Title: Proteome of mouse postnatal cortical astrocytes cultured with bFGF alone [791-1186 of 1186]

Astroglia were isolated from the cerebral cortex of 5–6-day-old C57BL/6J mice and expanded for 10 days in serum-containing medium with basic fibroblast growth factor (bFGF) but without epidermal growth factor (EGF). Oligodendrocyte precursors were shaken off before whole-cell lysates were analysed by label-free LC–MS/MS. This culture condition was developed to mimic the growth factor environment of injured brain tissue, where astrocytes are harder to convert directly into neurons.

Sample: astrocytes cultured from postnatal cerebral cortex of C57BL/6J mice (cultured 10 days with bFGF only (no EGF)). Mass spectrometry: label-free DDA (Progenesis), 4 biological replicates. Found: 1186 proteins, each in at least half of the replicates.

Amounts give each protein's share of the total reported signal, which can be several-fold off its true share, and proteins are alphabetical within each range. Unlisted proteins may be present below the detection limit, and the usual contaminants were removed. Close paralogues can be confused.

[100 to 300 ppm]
symbol	protein
Acp1	Low molecular weight phosphotyrosine protein phosphatase
Arl8a	ADP-ribosylation factor-like protein 8A
Mtch2	Mitochondrial carrier homolog 2
Nudc	Nuclear migration protein nudC
Snx3	MGI Symbol
Tmpo	Lamina-associated polypeptide 2, isoforms alpha/zeta
Tomm22	Mitochondrial import receptor subunit TOM22 homolog
Ubap2l	Ubiquitin-associated protein 2-like
Ubxn1	MGI Symbol

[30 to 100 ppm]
gene name	description
Aacs	Acetoacetyl-CoA synthetase
Acad9	Complex I assembly factor ACAD9, mitochondrial
Acads	Short-chain specific acyl-CoA dehydrogenase, mitochondrial
Acadsb	Short/branched chain specific acyl-CoA dehydrogenase, mitochondrial
Aco1	Cytoplasmic aconitate hydratase
Acsl6	MGI Symbol
Adk	Adenosine kinase
Agl	MGI Symbol
Agpat3	1-acyl-sn-glycerol-3-phosphate acyltransferase gamma
Aimp1	MGI Symbol
Akr1c21	Aldo-keto reductase family 1 member C21
Anxa11	Annexin A11
Anxa6	MGI Symbol
Anxa7	Annexin A7
Ap3d1	AP-3 complex subunit delta-1
Api5	Apoptosis inhibitor 5
Aqp4	MGI Symbol
Arf5/Arl4d	ADP-ribosylation factor 5
Arhgap1	Rho GTPase-activating protein 1
Asah1	Acid ceramidase
Atp2b1	Plasma membrane calcium-transporting ATPase 1
Atp6v1c1	V-type proton ATPase subunit C 1
Atp6v1g1	V-type proton ATPase subunit G 1
Atp6v1h	V-type proton ATPase subunit H
Bcap31	B-cell receptor-associated protein 31
Blvrb	Flavin reductase (NADPH)
Bpnt1	3'(2'),5'-bisphosphate nucleotidase 1
Bub3	Mitotic checkpoint protein BUB3
Ca2	Carbonic anhydrase 2
Cacybp	Calcyclin-binding protein
Calu	MGI Symbol
Casp3	Caspase-3
Cast	MGI Symbol
Cbr3	Carbonyl reductase [NADPH] 3
Cbx5	Chromobox protein homolog 5
Chmp4b	Charged multivesicular body protein 4b
Cltb	Clathrin light chain B
Cntn1/Ppfibp1	Contactin-1
Col1a1	Collagen alpha-1(I) chain
Comt	Catechol O-methyltransferase
Cops4	COP9 signalosome complex subunit 4
Cox6b1	Cytochrome c oxidase subunit 6B1
Cox6c	Cytochrome c oxidase subunit 6C
Cp	MGI Symbol
Cpe	Carboxypeptidase E
Crabp1	Cellular retinoic acid-binding protein 1
Crkl	Crk-like protein
Ctnnd1	Catenin delta-1
Ctsz	Cathepsin Z
Cyfip1/Cyfip2	Cytoplasmic FMR1-interacting protein 1
Cyp51a1	Lanosterol 14-alpha demethylase
Cyrib	CYFIP-related Rac1 interactor B
Dazap1	DAZ-associated protein 1
Dcps	m7GpppX diphosphatase
Dctn4	Dynactin subunit 4
Ddr1	Epithelial discoidin domain-containing receptor 1
Ddx19b	MGI Symbol
Ddx5	MGI Symbol
Ddx6	Probable ATP-dependent RNA helicase DDX6
Dhx15	ATP-dependent RNA helicase DHX15
Dsp	Desmoplakin
Dusp3	Dual specificity protein phosphatase 3
Dync1li2	Cytoplasmic dynein 1 light intermediate chain 2
Dynlrb1	Dynein light chain roadblock-type 1
Ech1	Delta(3,5)-Delta(2,4)-dienoyl-CoA isomerase, mitochondrial
Eif1/Eif1b	Eukaryotic translation initiation factor 1
Eif3f	Eukaryotic translation initiation factor 3 subunit F
Eif3h	Eukaryotic translation initiation factor 3 subunit H
Eif3i	Eukaryotic translation initiation factor 3 subunit I
Eif3j1	Eukaryotic translation initiation factor 3 subunit J-A
Eif3l	Eukaryotic translation initiation factor 3 subunit L
Eif4b	Eukaryotic translation initiation factor 4B
Eif4e	Eukaryotic translation initiation factor 4E
Emc1	ER membrane protein complex subunit 1
Emc2	ER membrane protein complex subunit 2
Emc8	ER membrane protein complex subunit 8
Etf1	Eukaryotic peptide chain release factor subunit 1
Ewsr1	MGI Symbol
FAM120A	Constitutive coactivator of PPAR-gamma-like protein 1
Fam98b	Protein FAM98B
Farp1	FERM, ARHGEF and pleckstrin domain-containing protein 1
Farsa	Phenylalanine--tRNA ligase alpha subunit
Fgfr1/Cdk12	Fibroblast growth factor receptor 1
Fis1	Mitochondrial fission 1 protein
Fkbp9	Peptidyl-prolyl cis-trans isomerase FKBP9
Flot1	Flotillin-1
Flot2	Flotillin-2
Fubp1	MGI Symbol
Fubp3	MGI Symbol
Fxr1	RNA-binding protein FXR1
G3bp2	Ras GTPase-activating protein-binding protein 2
Gaa	Lysosomal alpha-glucosidase
Galk1	Galactokinase
Gap43	Neuromodulin
Gclc	Glutamate--cysteine ligase catalytic subunit
Gclm	Glutamate--cysteine ligase regulatory subunit
Get3	ATPase GET3
Gldc	Glycine dehydrogenase (decarboxylating), mitochondrial
Gle1/Sumo3	mRNA export factor GLE1
Gm10093	MGI Symbol
Gm10116	MGI Symbol
Gm5884	MGI Symbol
Gnas	Guanine nucleotide-binding protein G(s) subunit alpha isoforms XLas
Gns	N-acetylglucosamine-6-sulfatase
Gpd1	Glycerol-3-phosphate dehydrogenase [NAD(+)], cytoplasmic
Gpm6a	Neuronal membrane glycoprotein M6-a
Gpt2	Alanine aminotransferase 2
Gpx4	Phospholipid hydroperoxide glutathione peroxidase GPX4
Grpel1	GrpE protein homolog 1, mitochondrial
Gspt1/Gspt2	Eukaryotic peptide chain release factor GTP-binding subunit ERF3A
Gsr	Glutathione reductase, mitochondrial
Gsto1/Gsto2	Glutathione S-transferase omega-1
Gyg	MGI Symbol
H1-4/H1-1	Histone H1.4
H2ax/H2ac21	Histone H2AX
H2az1	Histone H2A.Z
Hacd3	Very-long-chain (3R)-3-hydroxyacyl-CoA dehydratase 3
Hars1	Histidine--tRNA ligase, cytoplasmic
Hexb	Beta-hexosaminidase subunit beta
Hibadh	3-hydroxyisobutyrate dehydrogenase, mitochondrial
Hip1	Huntingtin-interacting protein 1
Hm13	Signal peptide peptidase
Hmga1	High mobility group protein HMG-I/HMG-Y
Hmgb2	High mobility group protein B2
Hnrnpll	MGI Symbol
Hprt1	Hypoxanthine-guanine phosphoribosyltransferase
Hras	GTPase HRas
Hsdl2	Hydroxysteroid dehydrogenase-like protein 2
Hspa2	Heat shock-related 70 kDa protein 2
Hspa4l	MGI Symbol
Iars	MGI Symbol
Iars2	Isoleucine--tRNA ligase, mitochondrial
Ilk	Scaffold protein ILK
Impdh2	Inosine-5'-monophosphate dehydrogenase 2
Ipo7	Importin-7
Itga1	Integrin alpha-1
Kcnj10	ATP-sensitive inward rectifier potassium channel 10
Kdm3a	Lysine-specific demethylase 3A
Kifbp	KIF-binding protein
Kpna4	MGI Symbol
Ktn1	MGI Symbol
Letm1	Mitochondrial proton/calcium exchanger protein
Lgals3	MGI Symbol
Lima1	LIM domain and actin-binding protein 1
Lman2	Vesicular integral-membrane protein VIP36
Lrpprc	Leucine-rich PPR motif-containing protein, mitochondrial
Lta4h	Leukotriene A-4 hydrolase
Lypla2	Acyl-protein thioesterase 2
M6pr	Cation-dependent mannose-6-phosphate receptor
Map2k1	Dual specificity mitogen-activated protein kinase kinase 1
Map4	MGI Symbol
Mesd	LRP chaperone MESD
Mgst1	Microsomal glutathione S-transferase 1
Mpc2/Znf142	Mitochondrial pyruvate carrier 2
Mpst	3-mercaptopyruvate sulfurtransferase
Msi1	MGI Symbol
Msi2	RNA-binding protein Musashi homolog 2
Mtarc2	Mitochondrial amidoxime reducing component 2
Mtdh	Protein LYRIC
Myl12b	Myosin regulatory light chain 12B
Napa	Alpha-soluble NSF attachment protein
Nasp	Nuclear autoantigenic sperm protein
Naxe	NAD(P)H-hydrate epimerase
Nceh1	Neutral cholesterol ester hydrolase 1
Ncoa2	Nuclear receptor coactivator 2
Ndrg3	MGI Symbol
Ndufb7	NADH dehydrogenase [ubiquinone] 1 beta subcomplex subunit 7
Ndufb9	NADH dehydrogenase [ubiquinone] 1 beta subcomplex subunit 9
Ndufs5	NADH dehydrogenase [ubiquinone] iron-sulfur protein 5
Ndufs7	NADH dehydrogenase [ubiquinone] iron-sulfur protein 7, mitochondrial
Nebl	LIM zinc-binding domain-containing Nebulette
Nherf1	Na(+)/H(+) exchange regulatory cofactor NHE-RF1
Nptn	Neuroplastin
Ntrk2	BDNF/NT-3 growth factors receptor
Nucb1	MGI Symbol
Nudt21	Cleavage and polyadenylation specificity factor subunit 5
Nup62	Nuclear pore glycoprotein p62
Ola1	Obg-like ATPase 1
Pacsin2	MGI Symbol
Pafah1b2	Platelet-activating factor acetylhydrolase IB subunit alpha2
Paip1	Polyadenylate-binding protein-interacting protein 1
Palld	Palladin
Palm	Paralemmin-1
Pawr	PRKC apoptosis WT1 regulator protein
Pccb	Propionyl-CoA carboxylase beta chain, mitochondrial
Pcna	Proliferating cell nuclear antigen
Pdcd6ip	Programmed cell death 6-interacting protein
Pdxk	Pyridoxal kinase
Pepd	Xaa-Pro dipeptidase
Pfdn4	MGI Symbol
Pfdn5	Prefoldin subunit 5
Pfkl	ATP-dependent 6-phosphofructokinase, liver type
Phpt1	14 kDa phosphohistidine phosphatase
Picalm	Phosphatidylinositol-binding clathrin assembly protein
Pin1	Peptidyl-prolyl cis-trans isomerase NIMA-interacting 1
Plin3	Perilipin-3
Plxnb1	Plexin-B1
Plxnb2	Plexin-B2
Pon2	Serum paraoxonase/arylesterase 2
Ppid	Peptidyl-prolyl cis-trans isomerase D
Ppp1cb	Serine/threonine-protein phosphatase PP1-beta catalytic subunit
Ppp1r14b	Protein phosphatase 1 regulatory subunit 14B
Ppp1r7	Protein phosphatase 1 regulatory subunit 7
Ppp2r2a/Ppp2r2d	Serine/threonine-protein phosphatase 2A 55 kDa regulatory subunit B alpha isoform
Ppp3r1	Calcineurin subunit B type 1
Ppp6c	Serine/threonine-protein phosphatase 6 catalytic subunit
Psma3	Proteasome subunit alpha type-3
Psmb2	Proteasome subunit beta type-2
Psmb6	Proteasome subunit beta type-6
Psmb7	Proteasome subunit beta type-7
Psmd13	26S proteasome non-ATPase regulatory subunit 13
Psmd4	26S proteasome non-ATPase regulatory subunit 4
Psmd5	26S proteasome non-ATPase regulatory subunit 5
Psmd6	26S proteasome non-ATPase regulatory subunit 6
Psmd7	26S proteasome non-ATPase regulatory subunit 7
Psme2	Proteasome activator complex subunit 2
Pspc1	Paraspeckle component 1
Ptgr2	MGI Symbol
Ptpa	Serine/threonine-protein phosphatase 2A activator
Puf60	Poly(U)-binding-splicing factor PUF60
Q91V76	Ester hydrolase C11orf54 homolog
Qdpr	Dihydropteridine reductase
Rab21	Ras-related protein Rab-21
Rac1/Rac3	Ras-related C3 botulinum toxin substrate 1
Rars1	Arginine--tRNA ligase, cytoplasmic
Rbbp4	Histone-binding protein RBBP4
Rbbp7	Histone-binding protein RBBP7
Rbm39	RNA-binding protein 39
Rbm8a	RNA-binding protein 8A
Rpl24	Large ribosomal subunit protein eL24
Rpl28	Large ribosomal subunit protein eL28
Rpl34	Large ribosomal subunit protein eL34
Rpl35a	Large ribosomal subunit protein eL33
Rps26	Small ribosomal subunit protein eS26
Rps6	Small ribosomal subunit protein eS6
Rtn1	MGI Symbol
Ruvbl2	MGI Symbol
Sacm1l	Phosphatidylinositol-3-phosphatase SAC1
Sae1	SUMO-activating enzyme subunit 1
Sar1b	Small COPII coat GTPase SAR1B
Sdhc	Succinate dehydrogenase cytochrome b560 subunit, mitochondrial
Sec31a	Protein transport protein Sec31A
Sf3b1	MGI Symbol
Sgta	Small glutamine-rich tetratricopeptide repeat-containing protein alpha
Sh3gl1	Endophilin-A2
Slc1a4	Neutral amino acid transporter A
Slc25a12/Slc25a13	Electrogenic aspartate/glutamate antiporter SLC25A12, mitochondrial
Slc25a18	Mitochondrial glutamate carrier 2
Slc38a3	Sodium-coupled neutral amino acid transporter 3
Slc5a3	Sodium/myo-inositol cotransporter
Snrpa	U1 small nuclear ribonucleoprotein A
Snrpd2	Small nuclear ribonucleoprotein Sm D2
Snrpe	MGI Symbol
Snrpn	Small nuclear ribonucleoprotein-associated protein N
Snx1	MGI Symbol
Snx2	Sorting nexin-2
Sorl1	Sortilin-related receptor
Spr	MGI Symbol
Sri	Sorcin
Srp54	Signal recognition particle subunit SRP54
Srsf5	MGI Symbol
Srsf7	Serine/arginine-rich splicing factor 7
Stoml2	Stomatin-like protein 2, mitochondrial
Stx7	MGI Symbol
Taf15	MGI Symbol
Tagln3	Transgelin-3
Tars1	Threonine--tRNA ligase 1, cytoplasmic
Tecr	Very-long-chain enoyl-CoA reductase
Thop1	MGI Symbol
Tjp2	Tight junction protein 2
Tm9sf2	Transmembrane 9 superfamily member 2
Tmed2	Transmembrane emp24 domain-containing protein 2
Tmed7	MGI Symbol
Tmod2	Tropomodulin-2
Tmx3	Protein disulfide-isomerase TMX3
Tnpo1	Transportin-1
Tns3	Tensin-3
Tom1l2	TOM1-like protein 2
Tpd52l2	MGI Symbol
Tpp2	Tripeptidyl-peptidase 2
Trap1	Heat shock protein 75 kDa, mitochondrial
Tuba4a	MGI Symbol
Tubb4a	Tubulin beta-4A chain
Txndc12	Thioredoxin domain-containing protein 12
Ube2k	MGI Symbol
Ubqln1	Ubiquilin-1
Ubxn4	MGI Symbol
Ugdh	UDP-glucose 6-dehydrogenase
Uggt1	UDP-glucose:glycoprotein glucosyltransferase 1
Upf1	Regulator of nonsense transcripts 1
Uqcrb	MGI Symbol
Vapb	MGI Symbol
Vars1	Valine--tRNA ligase
Vat1	Synaptic vesicle membrane protein VAT-1 homolog
Vbp1	Prefoldin subunit 3
Vps26a	Vacuolar protein sorting-associated protein 26A
Vps26b	Vacuolar protein sorting-associated protein 26B
Vps29	MGI Symbol
Wars1	Tryptophan--tRNA ligase, cytoplasmic

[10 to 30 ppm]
gene	description
Acot11	MGI Symbol
Ahsa1	Activator of 90 kDa heat shock protein ATPase homolog 1
Aldh5a1	Succinate-semialdehyde dehydrogenase, mitochondrial
Ampd3	AMP deaminase 3
Ap2a2	AP-2 complex subunit alpha-2
Ap2m1	AP-2 complex subunit mu
Arpc1a	Actin-related protein 2/3 complex subunit 1A
Asns	Asparagine synthetase [glutamine-hydrolyzing]
Cad	Multifunctional protein CAD
Cadm4	Cell adhesion molecule 4
Cbx1	MGI Symbol
Cd151	CD151 antigen
Cend1	Cell cycle exit and neuronal differentiation protein 1
Cfap36	Cilia- and flagella-associated protein 36
Clasp1	MGI Symbol
Cpne1	MGI Symbol
Ctss	MGI Symbol
Ddx39a	ATP-dependent RNA helicase DDX39A
Drg2	Developmentally-regulated GTP-binding protein 2
Ero1a	ERO1-like protein alpha
Gbas	MGI Symbol
Gcn1	Stalled ribosome sensor GCN1
Gna13	Guanine nucleotide-binding protein subunit alpha-13
Grb2	Growth factor receptor-bound protein 2
Gstm2	Glutathione S-transferase Mu 2
Gtf2i	General transcription factor II-I
Hnrnph3	MGI Symbol
Ipo9	MGI Symbol
Jup	Junction plakoglobin
Klc1	MGI Symbol
Kpna3	Importin subunit alpha-4
Luc7l2	Putative RNA-binding protein Luc7-like 2
Map2	MGI Symbol
Mcm2	DNA replication licensing factor MCM2
Mcm3	DNA replication licensing factor MCM3
Myo18a	MGI Symbol
Myo1e	Unconventional myosin-Ie
Ncln	BOS complex subunit NCLN
Ndufa7	NADH dehydrogenase [ubiquinone] 1 alpha subcomplex subunit 7
Nfix/Nfia	Nuclear factor 1 X-type
Nsdhl	Sterol-4-alpha-carboxylate 3-dehydrogenase, decarboxylating
Oplah	5-oxoprolinase
Parp3	Protein mono-ADP-ribosyltransferase PARP3
Pcbp3	Poly(rC)-binding protein 3
Pcca	Propionyl-CoA carboxylase alpha chain, mitochondrial
Pex19	Peroxisomal biogenesis factor 19
Pfas	Phosphoribosylformylglycinamidine synthase
Pitpnb	Phosphatidylinositol transfer protein beta isoform
Plk2	Serine/threonine-protein kinase PLK2
Prdx4	Peroxiredoxin-4
Prps1	Ribose-phosphate pyrophosphokinase 1
Psip1	PC4 and SFRS1-interacting protein
Psph	Phosphoserine phosphatase
Ptges2	Prostaglandin E synthase 2
Rab1	MGI Symbol
Rab11fip1	Rab11 family-interacting protein 1
Rab1b	Ras-related protein Rab-1B
Rab5b	Ras-related protein Rab-5B
Rap2c	Ras-related protein Rap-2c
Rbp1	Retinol-binding protein 1
Rcc2	Protein RCC2
Rpl37a	Large ribosomal subunit protein eL43
Scd2/Scd3	Stearoyl-CoA desaturase 2
Serpina3m	Serine protease inhibitor A3M
Serpine2	Glia-derived nexin
Sfn	14-3-3 protein sigma
Slc7a5	Large neutral amino acids transporter small subunit 1
Smc4	Structural maintenance of chromosomes protein 4
Stt3a	Dolichyl-diphosphooligosaccharide--protein glycosyltransferase subunit STT3A
Supt16	MGI Symbol
Tln2	MGI Symbol
U2af1	Splicing factor U2AF 35 kDa subunit
Usp9y	Ubiquitin carboxyl-terminal hydrolase 9Y
Yars	MGI Symbol

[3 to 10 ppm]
gene	name
Actr1b	Beta-centractin
Camk2a	MGI Symbol
Cep250	MGI Symbol
Chd4/Chd5	Chromodomain-helicase-DNA-binding protein 4
Cpne2	Copine-2
Ddx17	MGI Symbol
Myh14	Myosin-14
Ogdhl	MGI Symbol
Pls1	Plastin-1
Ptpn11	Tyrosine-protein phosphatase non-receptor type 11
Slc12a4	MGI Symbol
Tfrc	Transferrin receptor protein 1
Uba52/Ubb	Ubiquitin-ribosomal protein eL40 fusion protein

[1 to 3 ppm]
gene name	description
Ybx3	Y-box-binding protein 3